Protein SERAC1 (SERAC1) in Homo sapiens

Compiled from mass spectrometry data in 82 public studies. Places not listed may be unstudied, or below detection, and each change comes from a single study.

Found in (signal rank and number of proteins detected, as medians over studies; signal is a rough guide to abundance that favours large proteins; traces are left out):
* blastocyst: no. 1200 of 5800 (1 study)
* right atrium: no. 1400 of 5300 (1 study)
* patient-derived tumoroids: no. 1800 of 6600 (1 study)
* left atrium: no. 2000 of 5300 (1 study)
* prefrontal cortex: no. 2500 of 8500 (1 study)
* occipital artery: no. 2000 of 4200 (1 study)
* CA1 region of hippocampus: no. 2500 of 5300 (1 study)
* germinal vesicle oocytes: no. 2700 of 6000 (1 study)
* temporal artery: no. 2300 of 4200 (1 study)
* iPSC-derived dopaminergic neurons: no. 3600 of 8800 (1 study)
* D283 Med cells: no. 4000 of 9600 (1 study)
* pancreas: no. 3300 of 6200 (1 study)
* 2-cell embryo: no. 3300 of 6100 (1 study)
* exocrine pancreas: no. 3500 of 6700 (1 study)
* adrenal gland: no. 3600 of 6900 (2 studies, 2500 to 4600)
* valve interstitial cells: no. 3800 of 7600 (1 study)
* retinal pigment epithelium: no. 3900 of 7100 (1 study)
* pancreatic islets: no. 3900 of 6900 (1 study)
* perirhinal cortex: no. 3400 of 4900 (1 study)
* Huh7 cells: no. 4200 of 7400 (1 study)
* hippocampus: no. 3700 of 5300 (1 study)
* iPSC-derived astrocytes: no. 3700 of 5200 (1 study)
* cerebral cortex: no. 3700 of 5500 (1 study)
* iPSC-derived neurons: no. 4400 of 7600 (2 studies, 4000 to 4800)
* Merkel cell carcinoma xenograft tumor (Homo sapiens with Mus musculus): no. 5300 of 11000 (1 study)
* Mast97 cells: no. 4800 of 8700 (1 study)
* iPSC-derived retinal pigment epithelium: no. 4500 of 7600 (1 study)
* organotypic epidermis: no. 4300 of 6700 (1 study)
* kidney: no. 4200 of 6400 (1 study)
* ARPE-19 cells: no. 4800 of 8300 (1 study)
* proximal tubular epithelial cells: no. 4300 of 6400 (1 study)
* induced neurons: no. 4500 of 6800 (2 studies, 4100 to 4900)
* SH-SY5Y cells: no. 5100 of 8700 (1 study)
* skin tumor: no. 4400 of 6500 (1 study)
* thoracic aorta: no. 4600 of 6800 (1 study)
* iPSC-derived neural cells: no. 5100 of 8300 (1 study)
* mobilized peripheral blood CD34+ cells: no. 5100 of 8300 (1 study)
* iPSC-derived cardiomyocytes: no. 5900 of 11000 (1 study)
* white matter: no. 4700 of 6900 (1 study)
* MAST109 cells: no. 5300 of 8700 (1 study)
* KCNR cells: no. 5300 of 8700 (1 study)
* pancreatic tumor: no. 5000 of 7600 (1 study)
* glioblastoma: no. 5300 of 8300 (2 studies, 4200 to 6400)
* HEK293 cells: no. 5500 of 8700 (3 studies, 4900 to 5900)
* colorectal tumor: no. 6100 of 10000 (1 study)
* NCI-H660 cells: no. 6000 of 9500 (1 study)
* medulloblastoma: no. 5700 of 8200 (1 study)
* HCT116 cells: no. 6100 of 9000 (2 studies, 4900 to 7300)
* MDA-MB-231 cells: no. 6300 of 9400 (1 study)
* PC-3 cells: no. 6300 of 9000 (1 study)

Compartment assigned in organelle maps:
* mitochondrion: NCI-H1568 cells, NCI-H1975 cells, NCI-H2009 cells, NCI-H727 cells, liver, HEK293 cells, iNeurons
* mitochondrial membrane: HCC827 cells, NCI-H322 cells, U251 cells

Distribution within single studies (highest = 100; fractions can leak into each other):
* SK-BR-3 cells 100, BT-549 cells 84, HCC1954 cells 61, HCC1187 cells 60, down to HCC1569 cells 52
* HCC1419 cells 100, HCC1143 cells 54, CAL-51 cells 50, BT-20 cells 46, down to MCF7 cells 26
* PEER cells 100, Kasumi-10 cells 93, BE-13 cells 91, ALL-SIL cells 85, down to COG-LL-356h cells 25
* fractions of neural stem cells: cytosol 100, nucleus 34, whole 29

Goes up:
* cortical organoids (BrainPhys medium) vs undifferentiated iPSCs [10-week cortical organoids differentiated from human induced pluripotent stem cells vs human induced pluripotent stem cells (UCLiOO017-A-1 line)]: quantified only in BrainPhys organoid (n=3)
* 14 days of differentiation (PBS) vs undifferentiated [human neural stem cells differentiated in culture for 14 days vs human neural stem cells in culture]: 1.6-fold (n=3)
* embryoid body differentiation vs undifferentiated stem cells [embryoid bodies differentiated from human H9 embryonic stem cells vs human H9 embryonic stem cells]: 1.8-fold (n=3)
* embryoid body differentiation vs undifferentiated stem cells [embryoid bodies differentiated from human HS980 embryonic stem cells vs human HS980 embryonic stem cells]: 1.4-fold (n=3)
* NDUFB3 knockout vs wild type [human HEK293T cells]: 2.2-fold (n=3)
* DMAG-17 (3 days) vs untreated [proliferative early-passage human IMR90 lung fibroblasts]: 1.7-fold (n=3)
* induced hepatocytes vs iPSCs, both control [induced hepatocytes differentiated from human iPSCs in culture vs human induced pluripotent stem cells]: 1.5-fold (n=5)
* day 7 of neuronal induction vs undifferentiated iPSCs [human iPSC-derived cells carrying doxycycline-inducible NGN2, cultured feeder-free]: 2.7-fold (n=3)
* day 14 of neuronal induction vs undifferentiated iPSCs [human iPSC-derived cells carrying doxycycline-inducible NGN2, cultured feeder-free]: 2.4-fold (n=3)
* day 17 of differentiation vs day 0 [human induced pluripotent stem cells differentiated into keratinocytes in culture]: 1.5-fold (n=5)
* day 3 of neuronal differentiation vs undifferentiated iPSCs [human KOLF2.1J iPSCs differentiated into neurons in culture]: 3.2-fold (n=5)
* day 7 of neuronal differentiation vs undifferentiated iPSCs [human KOLF2.1J iPSCs differentiated into neurons in culture]: 12-fold (n=5)
* day 10 of neuronal differentiation vs undifferentiated iPSCs [human KOLF2.1J iPSCs differentiated into neurons in culture]: 8.1-fold (n=5)
* day 14 of neuronal differentiation vs undifferentiated iPSCs [human KOLF2.1J iPSCs differentiated into neurons in culture]: 8.6-fold (n=5); this study has 2 more such comparisons
* day 4 of differentiation vs day 0 iPSCs [human Ff-I01 iPSCs differentiated into hepatocyte-like cells in 2D culture]: 2.1-fold (n=2)
* day 7 of differentiation vs day 0 iPSCs [human Ff-I01 iPSCs differentiated into hepatocyte-like cells in 2D culture]: 3.4-fold (n=3)
* day 9 of differentiation vs day 0 iPSCs [human Ff-I01 iPSCs differentiated into hepatocyte-like cells in 2D culture]: 2.1-fold (n=3)
* day 11 of differentiation vs day 0 iPSCs [human Ff-I01 iPSCs differentiated into hepatocyte-like cells in 2D culture]: 2.2-fold (n=3); this study has 3 more such comparisons
* differentiation day 1 (24 h) vs proliferating myoblasts (day -1) [immortalized human KM155C25 skeletal muscle satellite cells]: 1.6-fold (n=3)
* differentiation day 2 (48 h) vs proliferating myoblasts (day -1) [immortalized human KM155C25 skeletal muscle satellite cells]: 1.6-fold (n=3)
* differentiation day 3 (72 h) vs proliferating myoblasts (day -1) [immortalized human KM155C25 skeletal muscle satellite cells]: 1.6-fold (n=3)
* differentiation day 4 (96 h) vs proliferating myoblasts (day -1) [immortalized human KM155C25 skeletal muscle satellite cells]: 1.4-fold (n=3)
* 500 nM brequinar (7 days) vs DMSO [human PaTu-8902 pancreatic cancer cells]: 1.9-fold (n=3)
* 5 uM brequinar (7 days) vs DMSO [human PaTu-8902 pancreatic cancer cells]: 2.5-fold (n=3)
* day 8 vs day 0 of neuronal induction, 2D culture [human ReNcell neural stem cells differentiated into neurons]: 1.6-fold (n=2)
* day 18 vs day 0 of neuronal induction, 2D culture [human ReNcell neural stem cells differentiated into neurons]: 2-fold (n=2)
* day 8 vs day 0 of neuronal induction, 3D culture [human ReNcell neural stem cells differentiated into neurons]: 1.4-fold (n=2)
* day 18 vs day 0 of neuronal induction, 3D culture [human ReNcell neural stem cells differentiated into neurons]: 1.5-fold (n=2)
* differentiation for 10 days vs undifferentiated, wild type [human SH-SY5Y neuroblastoma cells]: 2.1-fold (n=3)
* SW620 vs SW480 cells [human SW620 colorectal adenocarcinoma cells vs human SW480 colorectal adenocarcinoma cells]: 1.5-fold (n=3)
* TBXT-inhibiting DARPin D4 vs control DARPin E3_5, both with non-targeting sgRNA [human UM-Chor1 chordoma cells expressing Cas9]: 2-fold (n=3)
* aging vs control [human WI-38 fibroblast cells]: 1.7-fold

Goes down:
* osteogenic induction for 14 days vs growth medium (day 0), mock control cells [human ASC/TERT1 adipose-derived mesenchymal stem cells carrying an empty vector]: 2-fold (n=3)
* HIV-1 and SARS-CoV-2 co-infection vs mock [primary human brain astrocytes cultured from healthy cortical tissue]: 1.4-fold (n=3)
* rosiglitazone vs solvent control [adipocytes differentiated in culture from stromal vascular fraction cells of human subcutaneous adipose tissue]: 2-fold (n=7)
* CB039 (24 h) vs DMSO [human HCT-116 colon cancer cells]: 1.6-fold (n=4)
* DMAC1 knockout vs wild type [human HEK293T cells]: quantified only in wild type (n=3)
* iPSC 201B7 vs parental dermal fibroblasts [human induced pluripotent stem cells 201B7 vs human dermal fibroblasts HDF1388 in culture]: 1.9-fold (n=3)
* passage 0 vs day 17 of differentiation [human induced pluripotent stem cells differentiated into keratinocytes in culture]: 2.1-fold (n=5)
* 48 h after enzymatic dissociation vs undissociated monolayer [human induced pluripotent stem cell-derived retinal pigment epithelium monolayers]: 1.4-fold (n=3)

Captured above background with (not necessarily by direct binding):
* His-VAPA pull-down vs His-GFP alone [His-tag pull-downs from cultured human cells]: quantified only in VAPA bait (n=4)
* wild-type GCase pull-down vs empty vector control [anti-FLAG pull-downs from human Flp-In T-REx HEK293 cells inducibly expressing V5-FLAG-tagged GCase or empty vector]: 6.4-fold (n=2)
* E326K GCase pull-down vs empty vector control [anti-FLAG pull-downs from human Flp-In T-REx HEK293 cells inducibly expressing V5-FLAG-tagged GCase or empty vector]: 5.2-fold (n=2)
* L444P GCase pull-down vs empty vector control [anti-FLAG pull-downs from human Flp-In T-REx HEK293 cells inducibly expressing V5-FLAG-tagged GCase or empty vector]: 5.6-fold (n=2)
* FLAG-TOM20 pull-down vs control pull-down [anti-FLAG pull-downs of mitochondria from human HEK293 Flp-In T-REx cells]: 2.2-fold (n=4)
* EGFP-MAST1 truncation mast27 pull-down vs EGFP alone [GFP-Trap pull-downs from human HEK293 cells overexpressing EGFP-tagged constructs]: 10-fold (n=3)
* EGFP-MAST1 truncation mast116 pull-down vs EGFP alone [GFP-Trap pull-downs from human HEK293 cells overexpressing EGFP-tagged constructs]: 14-fold (n=3)
* EGFP-MAST1 truncation mast168 pull-down vs EGFP alone [GFP-Trap pull-downs from human HEK293 cells overexpressing EGFP-tagged constructs]: 13-fold (n=3)
* GFP-TRIB3 N-terminal deletion pull-down vs GFP alone [anti-GFP pull-downs from human HEK293T cells transiently expressing GFP-fusion proteins]: 9.9-fold (n=3)
* AFG3L2-His pull-down vs cells without His-tagged bait [anti-His pull-downs from human HEK293T Flp-In T-REx cells after DSP cross-linking and digitonin lysis]: 8-fold (n=4)
* AFG3L2 E408Q-His pull-down vs cells without His-tagged bait [anti-His pull-downs from human HEK293T Flp-In T-REx cells after DSP cross-linking and digitonin lysis]: 8.2-fold (n=4)

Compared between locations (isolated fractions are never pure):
* membrane/organelle fraction vs cytosol, resting cells [Homo sapiens CD4+ T cells]: 2.9-fold higher (n=3)
* nucleus vs cytosol [human neural stem cells]: 2.9-fold lower (n=4)